# Bacteroides thetaiotaomicron BT_1914 – Thioredoxin

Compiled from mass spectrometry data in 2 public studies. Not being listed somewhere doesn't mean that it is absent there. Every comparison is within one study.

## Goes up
  rokA deletion in ppGpp0 background vs ppGpp0 alone — whole cells of Bacteroides thetaiotaomicron VPI-5482 — quantified only in Δglk ppGpp0 (n=6)

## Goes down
  egg-white protein vs glucose as sole carbon source — Bacteroides thetaiotaomicron VPI-5482 cultures in minimal medium — 1.9x (n=3)
  mucin vs glucose as sole carbon source — Bacteroides thetaiotaomicron VPI-5482 cultures in minimal medium — 2.3x (n=3)
  soy protein vs glucose as sole carbon source — Bacteroides thetaiotaomicron VPI-5482 cultures in minimal medium — 2.2x (n=3)
  ppGpp0 in rokA deletion vs rokA deletion alone — whole cells of Bacteroides thetaiotaomicron VPI-5482 — 2.3x (n=5)